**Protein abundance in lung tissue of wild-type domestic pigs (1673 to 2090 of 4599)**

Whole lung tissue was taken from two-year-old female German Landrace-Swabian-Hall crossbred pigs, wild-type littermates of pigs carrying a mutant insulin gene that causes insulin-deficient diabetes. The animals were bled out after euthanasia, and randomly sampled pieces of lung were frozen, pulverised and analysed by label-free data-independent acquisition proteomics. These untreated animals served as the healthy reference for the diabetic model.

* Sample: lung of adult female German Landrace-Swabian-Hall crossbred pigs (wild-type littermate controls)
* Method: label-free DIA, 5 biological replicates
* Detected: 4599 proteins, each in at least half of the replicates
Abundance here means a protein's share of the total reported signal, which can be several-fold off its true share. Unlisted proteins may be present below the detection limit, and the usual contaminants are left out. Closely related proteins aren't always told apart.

| rank | gene | description | share (ppm) |
| --- | --- | --- | --- |
| 1673 | GUSB | Beta-glucuronidase | 57 |
| 1674 | LTBP4 | Latent transforming growth factor beta binding protein 4 | 57 |
| 1675 | INF2 | Uncharacterized protein | 57 |
| 1676 | NDUFS8 | Complex I-23kD | 57 |
| 1677 | CCS | Copper chaperone for superoxide dismutase | 57 |
| 1678 | NFU1 | NFU1 iron-sulfur cluster scaffold homolog, mitochondrial | 57 |
| 1679 | MISP3 | Uncharacterized protein | 56 |
| 1680 | NCK2 | Cytoplasmic protein | 56 |
| 1681 | HARS1 | Histidine--tRNA ligase, cytoplasmic | 56 |
| 1682 | CHMP1A | Charged multivesicular body protein 1a | 56 |
| 1683 | EPN2 | Epsin 2 | 56 |
| 1684 | PPM1A | Protein phosphatase, Mg2+/Mn2+ dependent 1A | 56 |
| 1685 | MAGT1 | Dolichyl-diphosphooligosaccharide--protein glycosyltransferase subunit MAGT1 | 56 |
| 1686 | CUL3 | Cullin 3 | 56 |
| 1687 | NQO1 | NAD(P)H quinone dehydrogenase 1 | 56 |
| 1688 | SMYD5 | SET and MYND domain-containing protein 5 | 56 |
| 1689 | PGRMC2 | Progesterone receptor membrane component 2 | 56 |
| 1690 | SNX9 | Sorting nexin | 56 |
| 1691 | TTLL12 | Tubulin tyrosine ligase like 12 | 56 |
| 1692 | CBFB | Core-binding factor subunit beta | 56 |
| 1693 | PAWR | Pro-apoptotic WT1 regulator | 56 |
| 1694 | COPS6 | COP9 signalosome complex subunit 6 | 56 |
| 1695 | PTK2B | Non-specific protein-tyrosine kinase | 56 |
| 1696 | SEC24C | SEC24 homolog C, COPII coat complex component | 55 |
| 1697 | RAP1GDS1 | Rap1 GTPase-GDP dissociation stimulator 1 | 55 |
| 1698 | GTF2I | General transcription factor IIi | 55 |
| 1699 | RBM8A | RNA-binding protein 8A | 55 |
| 1700 | DNAJB2 | J domain-containing protein | 55 |
| 1701 | SSBP1 | Single-stranded DNA-binding protein | 55 |
| 1702 | CPSF6 | Cleavage and polyadenylation specificity factor subunit 6 | 55 |
| 1703 | GNPDA2 | Glucosamine-6-phosphate isomerase | 55 |
| 1704 | ISLR | Immunoglobulin superfamily containing leucine rich repeat | 55 |
| 1705 | MSRB3 | Peptide-methionine (R)-S-oxide reductase | 55 |
| 1706 | OAT | Ornithine--oxo-acid aminotransferase | 55 |
| 1707 | EIF3H | Eukaryotic translation initiation factor 3 subunit H | 55 |
| 1708 | RER1 | Protein RER1 | 55 |
| 1709 | TSTD1 | Thiosulfate sulfurtransferase like domain containing 1 | 55 |
| 1710 | GSDMD | Gasdermin D | 55 |
| 1711 | GCLC | Glutamate--cysteine ligase | 55 |
| 1712 | UPF1 | UPF1 RNA helicase and ATPase | 55 |
| 1713 | PIP4K2B | Phosphatidylinositol 5-phosphate 4-kinase type-2 beta | 55 |
| 1714 | ARHGEF6 | Rac/Cdc42 guanine nucleotide exchange factor 6 | 54 |
| 1715 | PRKACA | cAMP-dependent protein kinase catalytic subunit alpha | 54 |
| 1716 | ROCK1 | Rho-associated protein kinase | 54 |
| 1717 | ARGLU1 | Arginine and glutamate rich 1 | 54 |
| 1718 | APOR | Apolipoprotein R | 54 |
| 1719 | TIMM8A | Mitochondrial import inner membrane translocase subunit | 54 |
| 1720 | MCCC1 | Methylcrotonoyl-CoA carboxylase 1 | 54 |
| 1721 | OPA1 | Dynamin-like 120 kDa protein, form S1 | 54 |
| 1722 | FLII | FLII actin remodeling protein | 54 |
| 1723 | ARHGEF1 | Rho guanine nucleotide exchange factor 1 | 54 |
| 1724 | ENG | Endoglin | 54 |
| 1725 | NFIB | Nuclear factor 1 | 54 |
| 1726 | SELP | Selectin P | 54 |
| 1727 | STING1 | Stimulator of interferon genes protein | 54 |
| 1728 | TMX3 | Protein disulfide-isomerase TMX3 isoform 1 | 54 |
| 1729 | ATP6V0A1 | V-type proton ATPase subunit a | 54 |
| 1730 | HACD3 | Very-long-chain (3R)-3-hydroxyacyl-CoA dehydratase | 54 |
| 1731 | TNS2 | Tensin 2 | 54 |
| 1732 | PROCR | Protein C receptor | 54 |
| 1733 | STMN1 | Stathmin | 54 |
| 1734 | THOP1 | Thimet oligopeptidase | 54 |
| 1735 | UQCR10 | Complex III subunit 9 | 54 |
| 1736 | LOC110258312 | C1q domain-containing protein | 54 |
| 1737 | LANCL2 | LanC like 2 | 54 |
| 1738 | RUFY1 | RUN and FYVE domain containing 1 | 54 |
| 1739 | VTA1 | Vesicle trafficking 1 | 53 |
| 1740 | UAP1L1 | UDP-N-acetylglucosamine pyrophosphorylase 1 like 1 | 53 |
| 1741 | TCN1 | Transcobalamin-1 | 53 |
| 1742 | XPO1 | Exportin 1 | 53 |
| 1743 | ARL1 | ADP ribosylation factor like GTPase 1 | 53 |
| 1744 | CTSH | Pro-cathepsin H | 53 |
| 1745 | NTAN1 | Protein N-terminal asparagine amidohydrolase | 53 |
| 1746 | SMC3 | Structural maintenance of chromosomes protein | 53 |
| 1747 | ALDH1L1 | 10-formyltetrahydrofolate dehydrogenase | 53 |
| 1748 | SAMHD1 | Deoxynucleoside triphosphate triphosphohydrolase SAMHD1 | 53 |
| 1749 | AGFG1 | ArfGAP with FG repeats 1 | 53 |
| 1750 | EIF3G | Eukaryotic translation initiation factor 3 subunit G | 53 |
| 1751 | MOGS | Mannosyl-oligosaccharide glucosidase | 53 |
| 1752 | ANO6 | Anoctamin | 53 |
| 1753 | CAB39 | Calcium-binding protein 39 | 53 |
| 1754 | NDUFA13 | NADH dehydrogenase [ubiquinone] 1 alpha subcomplex subunit 13 | 53 |
| 1755 | C10H9orf64 | Queuosine salvage protein | 53 |
| 1756 | LETM1 | Leucine zipper-EF-hand-containing transmembrane protein 1 | 53 |
| 1757 | PLBD2 | Phospholipase B-like | 53 |
| 1758 | SCIN | Scinderin | 52 |
| 1759 | TMEM205 | Transmembrane protein 205 | 52 |
| 1760 | GCLM | GCS light chain | 52 |
| 1761 | ADPRS | ADP-ribosylserine hydrolase | 52 |
| 1762 | RBPMS | RNA binding protein, mRNA processing factor | 52 |
| 1763 | CARS1 | Cysteinyl-tRNA synthetase | 52 |
| 1764 | SIRT2 | Sirtuin 2 | 52 |
| 1765 | SMC1A | Structural maintenance of chromosomes protein | 52 |
| 1766 | AMH | Muellerian-inhibiting factor | 52 |
| 1767 | XPO5 | Exportin 5 | 52 |
| 1768 | AAMDC | Uncharacterized protein | 52 |
| 1769 | FARP1 | FERM, ARH/RhoGEF and pleckstrin domain protein 1 | 52 |
| 1770 | ACIN1 | Apoptotic chromatin condensation inducer 1 | 52 |
| 1771 | NECAP2 | Adaptin ear-binding coat-associated protein 2 isoform 1 | 52 |
| 1772 | EPX | Eosinophil peroxidase | 52 |
| 1773 | LRPAP1 | Alpha-2-macroglobulin receptor-associated protein | 51 |
| 1774 | SNRPC | U1 small nuclear ribonucleoprotein C | 51 |
| 1775 | HBE1 | Hemoglobin subunit epsilon | 51 |
| 1776 | UBE2K | E2 ubiquitin-conjugating enzyme | 51 |
| 1777 | LOC100154047 | Peptidase S1 domain-containing protein | 51 |
| 1778 | LRRC47 | Leucine rich repeat containing 47 | 51 |
| 1779 | NDUFV1 | NADH dehydrogenase [ubiquinone] flavoprotein 1, mitochondrial | 51 |
| 1780 | SF3B1 | Splicing factor 3B subunit 1 isoform 1 | 51 |
| 1781 | ARMC10 | Armadillo repeat containing 10 | 51 |
| 1782 | FAM162B | Family with sequence similarity 162 member B | 51 |
| 1783 | ERAP2 | Aminopeptidase | 51 |
| 1784 | AMDHD2 | N-acetylglucosamine-6-phosphate deacetylase | 51 |
| 1785 | TBC1D10B | TBC1 domain family member 10B | 51 |
| 1786 | DNM3 | Dynamin GTPase | 51 |
| 1787 | ALDH16A1 | Aldehyde dehydrogenase 16 family member A1 | 51 |
| 1788 | UFL1 | E3 UFM1-protein ligase 1 | 51 |
| 1789 | SNRNP40 | Small nuclear ribonucleoprotein U5 subunit 40 | 51 |
| 1790 | SCCPDH | Uncharacterized protein | 51 |
| 1791 | LEMD2 | LEM domain nuclear envelope protein 2 | 51 |
| 1792 | NCLN | Nicalin | 51 |
| 1793 | TARS1 | Threonyl-tRNA synthetase | 51 |
| 1794 | RFTN1 | Raftlin, lipid raft linker 1 | 51 |
| 1795 | PTK7 | Uncharacterized protein | 51 |
| 1796 | NCK1 | Cytoplasmic protein | 51 |
| 1797 | UBLCP1 | Nuclear proteasome inhibitor UBLCP1 | 51 |
| 1798 | BZW1 | Basic leucine zipper and W2 domains 1 | 50 |
| 1799 | LOC100739365 | Protein NipSnap homolog 3A isoform 1 | 50 |
| 1800 | TLN2 | Uncharacterized protein | 50 |
| 1801 | GSTZ1 | Maleylacetoacetate isomerase | 50 |
| 1802 | SYNPO | Synaptopodin | 50 |
| 1803 | LIPA | Lipase | 50 |
| 1804 | PPIH | Peptidyl-prolyl cis-trans isomerase | 50 |
| 1805 | SPAG9 | Sperm associated antigen 9 | 50 |
| 1806 | PHGDH | D-3-phosphoglycerate dehydrogenase | 50 |
| 1807 | STX11 | Syntaxin 11 | 50 |
| 1808 | PTER | Parathion hydrolase-related protein | 50 |
| 1809 | MFAP5 | Microfibril associated protein 5 | 50 |
| 1810 | PPP2R5D | Serine/threonine-protein phosphatase 2A 56 kDa regulatory subunit | 50 |
| 1811 | POLR2E | DNA-directed RNA polymerase II subunit E | 50 |
| 1812 | BIN2 | Bridging integrator 2 | 50 |
| 1813 | DOCK1 | Dedicator of cytokinesis 1 | 50 |
| 1814 | ASC | Apoptosis-associated speck-like protein containing a CARD | 50 |
| 1815 | SMARCA5 | SWI/SNF related, matrix associated, actin dependent regulator of chromatin, subfamily a, member 5 | 50 |
| 1816 | GMPPB | Mannose-1-phosphate guanylyltransferase catalytic subunit beta | 50 |
| 1817 | TIAL1 | Uncharacterized protein | 50 |
| 1818 | SPON1 | F-spondin | 50 |
| 1819 | DKC1 | Dyskerin pseudouridine synthase 1 | 50 |
| 1820 | NT5C | 5', 3'-nucleotidase, cytosolic | 50 |
| 1821 | ABCA3 | ATP binding cassette subfamily A member 3 | 49 |
| 1822 | NFKB1 | Nuclear factor NF-kappa-B p105 subunit | 49 |
| 1823 | TNPO1 | Transportin 1 | 49 |
| 1824 | PRKG1 | cGMP-dependent protein kinase | 49 |
| 1825 | TAOK3 | TAO kinase 3 | 49 |
| 1826 | PLEKHO2 | PH domain-containing protein | 49 |
| 1827 | DOCK9 | Dedicator of cytokinesis 9 | 49 |
| 1828 | COBLL1 | Cordon-bleu WH2 repeat protein like 1 | 49 |
| 1829 | ATP2B1 | Plasma membrane calcium-transporting ATPase 1 | 49 |
| 1830 | DERL1 | Derlin | 49 |
| 1831 | FUCA1 | Alpha-L-fucosidase | 49 |
| 1832 | C9 | Complement component C9 | 49 |
| 1833 | AK2 | Adenylate kinase 2, mitochondrial | 49 |
| 1834 | TRAPPC4 | Trafficking protein particle complex subunit | 49 |
| 1835 | NCKAP1 | NCK associated protein 1 | 49 |
| 1836 | FCN2 | Ficolin-2 | 49 |
| 1837 | PR39 | Antibacterial protein PR-39 | 49 |
| 1838 | CPB2 | Carboxypeptidase B2 | 49 |
| 1839 | SON | SON DNA and RNA binding protein | 48 |
| 1840 | GARS1 | Diadenosine tetraphosphate synthetase | 48 |
| 1841 | EPS15 | Epidermal growth factor receptor pathway substrate 15 | 48 |
| 1842 | PCCA | Propionyl-CoA carboxylase alpha chain, mitochondrial | 48 |
| 1843 | CHD4 | DNA helicase | 48 |
| 1844 | MIEN1 | Migration and invasion enhancer 1 | 48 |
| 1845 | FGR | Tyrosine-protein kinase | 48 |
| 1846 | TMBIM1 | Transmembrane BAX inhibitor motif containing 1 | 48 |
| 1847 | VBP1 | Uncharacterized protein | 48 |
| 1848 | RABEP2 | Rab GTPase-binding effector protein 2 | 48 |
| 1849 | KLC1 | Kinesin light chain | 48 |
| 1850 | NDUFB10 | Complex I-PDSW | 48 |
| 1851 | MCU | Calcium uniporter protein | 48 |
| 1852 | COPS2 | COP9 signalosome complex subunit 2 | 48 |
| 1853 | GLB1 | Beta-galactosidase | 48 |
| 1854 | RRAS2 | Uncharacterized protein | 48 |
| 1855 | SUGT1 | SGT1 homolog, MIS12 kinetochore complex assembly cochaperone | 48 |
| 1856 | SEC13 | GATOR complex protein SEC13 | 48 |
| 1857 | PRPSAP2 | Phosphoribosyl pyrophosphate synthase-associated protein 2 isoform 1 | 48 |
| 1858 | NOP58 | NOP58 ribonucleoprotein | 48 |
| 1859 | NT5C2 | 5'-nucleotidase, cytosolic II | 47 |
| 1860 | IARS1 | Isoleucyl-tRNA synthetase | 47 |
| 1861 | SEC23IP | SEC23 interacting protein | 47 |
| 1862 | SLC25A12 | Solute carrier family 25 member 12 | 47 |
| 1863 | IDI1 | Isopentenyl-diphosphate Delta-isomerase | 47 |
| 1864 | FKBP9 | Peptidylprolyl isomerase | 47 |
| 1865 | SDS | L-serine ammonia-lyase | 47 |
| 1866 | GMPR | GMP reductase | 47 |
| 1867 | SRC | Tyrosine-protein kinase | 47 |
| 1868 | HNRNPUL1 | Heterogeneous nuclear ribonucleoprotein U like 1 | 47 |
| 1869 | USP9X | Ubiquitinyl hydrolase 1 | 47 |
| 1870 | PTPN1 | Tyrosine-protein phosphatase non-receptor type | 47 |
| 1871 | COPZ1 | Coatomer subunit zeta | 47 |
| 1872 | MMP2 | 72 kDa gelatinase | 47 |
| 1873 | TPP2 | Tripeptidyl-peptidase 2 | 47 |
| 1874 | APPL2 | Adaptor protein, phosphotyrosine interacting with PH domain and leucine zipper 2 | 47 |
| 1875 | RBM25 | Uncharacterized protein | 47 |
| 1876 | TBCD | Tubulin-specific chaperone D | 47 |
| 1877 | LNPEP | Leucyl and cystinyl aminopeptidase | 47 |
| 1878 | MYO1G | Myosin IG | 46 |
| 1879 | LOC102163838 | Non-secretory ribonuclease | 46 |
| 1880 | RAD21 | Double-strand-break repair protein rad21 homolog | 46 |
| 1881 | CTCF | CCCTC-binding factor | 46 |
| 1882 | BLMH | Bleomycin hydrolase | 46 |
| 1883 | EIF4G2 | Eukaryotic translation initiation factor 4 gamma 2 | 46 |
| 1884 | LONP1 | Lon protease homolog, mitochondrial | 46 |
| 1885 | PDIA5 | Protein disulfide isomerase family A member 5 | 46 |
| 1886 | TRIM3 | Tripartite motif containing 3 | 46 |
| 1887 | ETFDH | Electron transfer flavoprotein-ubiquinone oxidoreductase, mitochondrial | 46 |
| 1888 | LOC102161784 | GB1/RHD3-type G domain-containing protein | 46 |
| 1889 | CTBP1 | C-terminal binding protein 1 | 46 |
| 1890 | SEPTIN5 | Septin | 46 |
| 1891 | EPS15L1 | Epidermal growth factor receptor pathway substrate 15 like 1 | 46 |
| 1892 | NOP56 | NOP56 ribonucleoprotein | 46 |
| 1893 | RPA2 | Replication protein A2 | 46 |
| 1894 | RELA | RELA proto-oncogene, NF-kB subunit | 46 |
| 1895 | SPCS1 | Signal peptidase complex subunit 1 | 46 |
| 1896 | RPS23 | Small ribosomal subunit protein uS12 | 46 |
| 1897 | MYL4 | Myosin light chain 4 | 46 |
| 1898 | SYAP1 | Synapse-associated protein 1 | 46 |
| 1899 | COLEC12 | Collectin-12 | 46 |
| 1900 | ARHGAP45 | Minor histocompatibility protein HA-1 isoform X3 | 46 |
| 1901 | ERGIC1 | Endoplasmic reticulum-golgi intermediate compartment 1 | 45 |
| 1902 | MAN2C1 | Alpha-mannosidase | 45 |
| 1903 | PMPCB | Mitochondrial-processing peptidase subunit beta | 45 |
| 1904 | STRN | Striatin | 45 |
| 1905 | MAP3K20 | Protein kinase domain-containing protein | 45 |
| 1906 | EIF2S3 | Protein-synthesizing GTPase | 45 |
| 1907 | SETD7 | [Histone H3]-lysine(4) N-methyltransferase | 45 |
| 1908 | IPO5 | Importin 5 | 45 |
| 1909 | ITIH3 | Inter-alpha-trypsin inhibitor heavy chain 3 | 45 |
| 1910 | RBBP9 | Putative hydrolase RBBP9 | 45 |
| 1911 | DRAP1 | DR1 associated protein 1 | 45 |
| 1912 | NDUFS2 | Complex I-49kD | 45 |
| 1913 | PRPF31 | Pre-mRNA-processing factor 31 | 45 |
| 1914 | F10 | Uncharacterized protein | 45 |
| 1915 | CREB1 | Cyclic AMP-responsive element-binding protein 1 isoform B | 45 |
| 1916 | FOLR2 | Folate_rec domain-containing protein | 45 |
| 1917 | TPR | Nucleoprotein TPR | 45 |
| 1918 | CLCC1 | Chloride channel CLIC-like protein 1 | 45 |
| 1919 | NDUFS7 | Complex I-20kD | 45 |
| 1920 | GNS | N-acetylglucosamine-6-sulfatase | 44 |
| 1921 | PQBP1 | Polyglutamine binding protein 1 | 44 |
| 1922 | C8G | Complement C8 gamma chain | 44 |
| 1923 | NPLOC4 | NPL4 homolog, ubiquitin recognition factor | 44 |
| 1924 | DDX6 | RNA helicase | 44 |
| 1925 | BORCS7 | BLOC-1-related complex subunit 7 | 44 |
| 1926 | FMO3 | Dimethylaniline monooxygenase | 44 |
| 1927 | IARS2 | Isoleucyl-tRNA synthetase | 44 |
| 1928 | CHID1 | Chitinase domain containing 1 | 44 |
| 1929 | VAMP5 | Vesicle associated membrane protein 5 | 44 |
| 1930 | ACADVL | Acyl-CoA dehydrogenase very long chain | 44 |
| 1931 | NIF3L1 | NIF3-like protein 1 | 44 |
| 1932 | NRP1 | Neuropilin | 44 |
| 1933 | PALMD | Palmdelphin | 44 |
| 1934 | DLG1 | Discs large MAGUK scaffold protein 1 | 44 |
| 1935 | SNF8 | Vacuolar-sorting protein SNF8 | 44 |
| 1936 | CLDN5 | Claudin | 44 |
| 1937 | FAM98B | Family with sequence similarity 98 member B | 44 |
| 1938 | SURF1 | SURF1-like protein | 44 |
| 1939 | RGN | Regucalcin | 44 |
| 1940 | GLS | Glutaminase | 44 |
| 1941 | C1QBP | Complement component 1 Q subcomponent-binding protein, mitochondrial | 44 |
| 1942 | NUCB2 | Uncharacterized protein | 44 |
| 1943 | ANPEP | Aminopeptidase N | 44 |
| 1944 | GLG1 | Golgi apparatus protein 1 | 44 |
| 1945 | NUMBL | PID domain-containing protein | 44 |
| 1946 | MFGE8 | Lactadherin | 44 |
| 1947 | RBP1 | FABP domain-containing protein | 44 |
| 1948 | SLC25A5 | ADP/ATP translocase | 44 |
| 1949 | LGALS3BP | Galectin-3-binding protein | 44 |
| 1950 | LSM4 | U6 snRNA-associated Sm-like protein LSm4 | 44 |
| 1951 | NUP93 | Nuclear pore complex protein Nup93 | 44 |
| 1952 | C8B | Complement component 8 subunit beta | 44 |
| 1953 | UBR4 | Ubiquitin protein ligase E3 component n-recognin 4 | 44 |
| 1954 | LYPLA2 | Acyl-protein thioesterase 2 isoform X3 | 43 |
| 1955 | DHFR | Dihydrofolate reductase | 43 |
| 1956 | NDUFA5 | Complex I subunit B13 | 43 |
| 1957 | ITGA6 | Integrin subunit alpha 6 | 43 |
| 1958 | CBX5 | Chromobox 5 | 43 |
| 1959 | SERPINF2 | Serpin family F member 2 | 43 |
| 1960 | TXNRD2 | Thioredoxin-disulfide reductase | 43 |
| 1961 | TM9SF4 | Transmembrane 9 superfamily member | 43 |
| 1962 | EPHX2 | Bifunctional epoxide hydrolase 2 | 43 |
| 1963 | WBP11 | WW domain-binding protein 11 | 43 |
| 1964 | SH3BGRL2 | SH3 domain binding glutamate rich protein like 2 | 43 |
| 1965 | PIN1 | Peptidyl-prolyl cis-trans isomerase | 43 |
| 1966 | PCCB | Propionyl-CoA carboxylase beta chain, mitochondrial | 43 |
| 1967 | HTATIP2 | HIV-1 Tat interactive protein 2 | 43 |
| 1968 | OAS1 | 2'-5'-oligoadenylate synthase 1 | 43 |
| 1969 | ATP1B3 | Sodium/potassium-transporting ATPase subunit beta | 43 |
| 1970 | SMAP2 | Small ArfGAP2 | 43 |
| 1971 | PMPCA | Alpha-MPP | 43 |
| 1972 | SLC25A20 | Solute carrier family 25 member 20 | 43 |
| 1973 | SPECC1L | Cytospin-A | 43 |
| 1974 | WIPF1 | WH2 domain-containing protein | 43 |
| 1975 | RAB12 | RAB12, member RAS oncogene family | 43 |
| 1976 | WDFY1 | WD repeat and FYVE domain containing 1 | 43 |
| 1977 | ILKAP | ILK associated serine/threonine phosphatase | 43 |
| 1978 | CASP1 | Caspase-1 | 43 |
| 1979 | CMPK2 | Cytidine/uridine monophosphate kinase 2 | 43 |
| 1980 | TNXB | Uncharacterized protein | 43 |
| 1981 | C7 | Complement component C7 | 43 |
| 1982 | LSM2 | U6 snRNA-associated Sm-like protein LSm2 | 43 |
| 1983 | MTA2 | Metastasis associated 1 family member 2 | 42 |
| 1984 | ENPP1 | Ectonucleotide pyrophosphatase/phosphodiesterase 1 | 42 |
| 1985 | CDC42EP1 | CDC42 effector protein 1 | 42 |
| 1986 | STK10 | Non-specific serine/threonine protein kinase | 42 |
| 1987 | PLPBP | Pyridoxal phosphate homeostasis protein | 42 |
| 1988 | SRM | Spermidine synthase | 42 |
| 1989 | FES | Tyrosine-protein kinase | 42 |
| 1990 | NASP | Nuclear autoantigenic sperm protein | 42 |
| 1991 | CD14 | Monocyte differentiation antigen CD14 | 42 |
| 1992 | RNASE6 | Ribonuclease K3 | 42 |
| 1993 | HUWE1 | HECT-type E3 ubiquitin transferase | 42 |
| 1994 | SDCBP | Syndecan binding protein | 42 |
| 1995 | FBLIM1 | Filamin binding LIM protein 1 | 42 |
| 1996 | EFTUD2 | 116 kDa U5 small nuclear ribonucleoprotein component | 42 |
| 1997 | STIM1 | Stromal interaction molecule 1 | 42 |
| 1998 | ME3 | Malic enzyme | 42 |
| 1999 | TOMM70 | Mitochondrial import receptor subunit TOM70 | 42 |
| 2000 | NEK7 | NIMA related kinase 7 | 42 |
| 2001 | C2H11orf68 | Chromosome 2 C11orf68 homolog | 42 |
| 2002 | PARP1 | Poly [ADP-ribose] polymerase | 42 |
| 2003 | LOC100522401 | CAP-ZIP_m domain-containing protein | 42 |
| 2004 | SRSF9 | Uncharacterized protein | 42 |
| 2005 | GAA | Glucosidase alpha, acid | 42 |
| 2006 | PPP1R9B | Protein phosphatase 1 regulatory subunit 9B | 42 |
| 2007 | YES1 | Tyrosine-protein kinase | 42 |
| 2008 | HERC4 | HECT domain-containing protein | 42 |
| 2009 | NECTIN2 | Nectin cell adhesion molecule 2 | 41 |
| 2010 | CGN | Cingulin | 41 |
| 2011 | COMMD5 | COMM domain-containing protein 5 | 41 |
| 2012 | HSBP1 | Heat shock factor binding protein 1 | 41 |
| 2013 | MAP7D1 | MAP7 domain containing 1 | 41 |
| 2014 | PPP6C | Serine/threonine-protein phosphatase | 41 |
| 2015 | SCO1 | Synthesis of cytochrome C oxidase 1 | 41 |
| 2016 | SART3 | Spliceosome associated factor 3, U4/U6 recycling protein | 41 |
| 2017 | UBAC1 | UBA domain containing 1 | 41 |
| 2018 | SEPHS1 | Selenide, water dikinase | 41 |
| 2019 | SRP72 | Signal recognition particle subunit SRP72 | 41 |
| 2020 | SNRPE | Small nuclear ribonucleoprotein E | 41 |
| 2021 | SMU1 | SMU1 DNA replication regulator and spliceosomal factor | 41 |
| 2022 | RHAG | Rh associated glycoprotein | 41 |
| 2023 | ACAP2 | ArfGAP with coiled-coil, ankyrin repeat and PH domains 2 | 41 |
| 2024 | CAB39L | Calcium binding protein 39 like | 41 |
| 2025 | RBM17 | Splicing factor 45 | 41 |
| 2026 | TMED4 | Transmembrane p24 trafficking protein 4 | 41 |
| 2027 | CEBPB | CCAAT/enhancer-binding protein | 41 |
| 2028 | XPO7 | Exportin 7 | 41 |
| 2029 | WDR61 | WD repeat domain 61 | 41 |
| 2030 | SGCD | Sarcoglycan delta | 41 |
| 2031 | GGCT | Gamma-glutamylcyclotransferase | 41 |
| 2032 | RPL6 | Large ribosomal subunit protein eL6 | 40 |
| 2033 | DSP | Desmoplakin | 40 |
| 2034 | CASKIN2 | CASK interacting protein 2 | 40 |
| 2035 | JCAD | Junctional cadherin 5 associated | 40 |
| 2036 | PPM1G | Protein phosphatase, Mg2+/Mn2+ dependent 1G | 40 |
| 2037 | FXR1 | Agenet-like domain-containing protein | 40 |
| 2038 | LYN | Tyrosine-protein kinase | 40 |
| 2039 | NCEH1 | Neutral cholesterol ester hydrolase 1 | 40 |
| 2040 | TRMT112 | Multifunctional methyltransferase subunit TRM112-like protein | 40 |
| 2041 | SELENOH | Uncharacterized protein | 40 |
| 2042 | ATG3 | Autophagy related 3 | 40 |
| 2043 | ABCE1 | ATP binding cassette subfamily E member 1 | 40 |
| 2044 | ABCA9 | Uncharacterized protein | 40 |
| 2045 | NDUFS3 | Complex I-30kD | 40 |
| 2046 | RPL14 | Large ribosomal subunit protein eL14 | 40 |
| 2047 | TOP2B | DNA topoisomerase 2 | 40 |
| 2048 | GRN | Granulin precursor | 40 |
| 2049 | DPP7 | Dipeptidyl peptidase 7 | 40 |
| 2050 | TRADD | Tumor necrosis factor receptor type 1-associated DEATH domain protein | 40 |
| 2051 | ATP6V1F | V-type proton ATPase subunit F | 40 |
| 2052 | NCAM1 | Uncharacterized protein | 40 |
| 2053 | IFIT3 | Uncharacterized protein | 40 |
| 2054 | SVIL | Supervillin | 40 |
| 2055 | TMEM33 | Transmembrane protein 33 | 40 |
| 2056 | TCN2 | Transcobalamin-2 | 39 |
| 2057 | LCP2 | Lymphocyte cytosolic protein 2 | 39 |
| 2058 | PLA2G4A | Phospholipase A2 | 39 |
| 2059 | GNG2 | Guanine nucleotide-binding protein subunit gamma | 39 |
| 2060 | POLR2H | DNA-directed RNA polymerases I, II, and III subunit RPABC3 | 39 |
| 2061 | TREML1 | Triggering receptor expressed on myeloid cells like 1 | 39 |
| 2062 | POLR2C | DNA-directed RNA polymerase II subunit RPB3 | 39 |
| 2063 | FNBP1L | Formin-binding protein 1-like | 39 |
| 2064 | ENOSF1 | L-fuconate dehydratase | 39 |
| 2065 | USP7 | Ubiquitin carboxyl-terminal hydrolase 7 | 39 |
| 2066 | YKT6 | Longin domain-containing protein | 39 |
| 2067 | CPSF3 | Cleavage and polyadenylation specific factor 3 | 39 |
| 2068 | DOCK2 | Dedicator of cytokinesis 2 | 39 |
| 2069 | AIFM1 | Apoptosis inducing factor mitochondria associated 1 | 39 |
| 2070 | CAPRIN1 | Cell cycle associated protein 1 | 39 |
| 2071 | ISG15 | ISG15 ubiquitin like modifier | 39 |
| 2072 | UBL5 | Ubiquitin-like protein 5 | 39 |
| 2073 | KNG1 | Kininogen 1 | 39 |
| 2074 | PON2 | Paraoxonase | 39 |
| 2075 | F12 | Coagulation factor XII | 39 |
| 2076 | SLK | Non-specific serine/threonine protein kinase | 39 |
| 2077 | CRISP3 | Cysteine-rich secretory protein 2 | 39 |
| 2078 | UBTF | Uncharacterized protein | 39 |
| 2079 | NDUFA9 | NADH:ubiquinone oxidoreductase subunit A9 | 39 |
| 2080 | ALDH3B1 | Aldehyde dehydrogenase | 39 |
| 2081 | THUMPD1 | THUMP domain containing 1 | 39 |
| 2082 | CSNK2A1 | Casein kinase II subunit alpha isoform X1 | 39 |
| 2083 | TMBIM6 | Bax inhibitor 1 | 39 |
| 2084 | RAB3D | Ras-related protein Rab-3 | 39 |
| 2085 | PEX19 | Peroxin-19 | 39 |
| 2086 | ARSA | Arylsulfatase A | 39 |
| 2087 | RPS6KA3 | Ribosomal protein S6 kinase | 38 |
| 2088 | RPL24 | TRASH domain-containing protein | 38 |
| 2089 | ATIC | 5-aminoimidazole-4-carboxamide ribonucleotide formyltransferase | 38 |
| 2090 | LSS | Terpene cyclase/mutase family member | 38 |